## Clusterin (CLU), Macaca mulatta [F6S885]

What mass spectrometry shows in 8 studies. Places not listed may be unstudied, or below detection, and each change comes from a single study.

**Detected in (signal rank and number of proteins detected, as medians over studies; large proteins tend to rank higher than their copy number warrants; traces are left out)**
cerebrospinal fluid [no. 6 of 750 (1 study)]
thyroid gland [no. 17 of 5000 (1 study)]
seminal plasma [no. 21 of 1600 (1 study)]
aqueous humor [no. 17 of 170 (1 study)]
fallopian tube [no. 140 of 6400 (1 study)]
aortic arch [no. 170 of 4800 (1 study)]
carotid artery [no. 270 of 4500 (1 study)]
pituitary gland [no. 380 of 7200 (1 study)]
femoral vein [no. 270 of 3300 (1 study)]
ovary [no. 310 of 4400 (1 study)]
femoral artery [no. 390 of 3500 (1 study)]
uterus [no. 530 of 4800 (1 study)]
supramarginal gyrus [no. 660 of 6200 (1 study)]
frontal pole [no. 690 of 6000 (1 study)]
superior temporal gyrus [no. 680 of 6000 (1 study)]
adrenal gland [no. 750 of 7100 (1 study)]
hypothalamus [no. 720 of 6100 (1 study)]
skin of back [no. 760 of 5300 (1 study)]
facial skin [no. 620 of 3400 (1 study)]
kidney [no. 990 of 5900 (1 study)]
hippocampus [no. 1100 of 5800 (1 study)]
entorhinal cortex [no. 510 of 1300 (1 study)]
lung [no. 1200 of 6200 (1 study)]
stomach [no. 1200 of 6600 (1 study)]
liver [no. 1100 of 4900 (1 study)]
thymus [no. 1300 of 6800 (1 study)]
spleen [no. 1300 of 6400 (1 study)]
pancreas [no. 1200 of 5300 (1 study)]
dorsolateral prefrontal cortex [no. 610 of 1100 (1 study)]
primary visual cortex [no. 660 of 1200 (1 study)]
duodenum [no. 1600 of 5900 (1 study)]
cecum [no. 1700 of 6500 (1 study)]
heart [no. 1300 of 3300 (1 study)]
ileocecum [no. 2100 of 5300 (1 study)]

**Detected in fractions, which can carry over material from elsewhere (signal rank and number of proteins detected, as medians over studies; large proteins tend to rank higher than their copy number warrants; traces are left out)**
amniotic fluid, depleted of abundant proteins [no. 53 of 1300 (1 study)]
blood plasma, depleted of abundant proteins [no. 34 of 300 (1 study)]
prefrontal cortex, heat-stable fraction [no. 290 of 1200 (1 study)]

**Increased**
aortic arch of female rhesus macaques | elderly (23-27 years) vs juvenile (3 years) | 13-fold (n=4)
aortic arch of female rhesus macaques | elderly (23-27 years) vs young adult (7-8 years) | 5.6-fold (n=4)
femoral artery of female rhesus macaques | elderly (23-27 years) vs juvenile (3 years) | 2.9-fold (n=4)
kidney of female rhesus macaques | elderly (23-27 years) vs juvenile (3 years) | 3.6-fold (n=4)
lung of female rhesus macaques | elderly (23-27 years) vs juvenile (3 years) | 2.5-fold (n=4)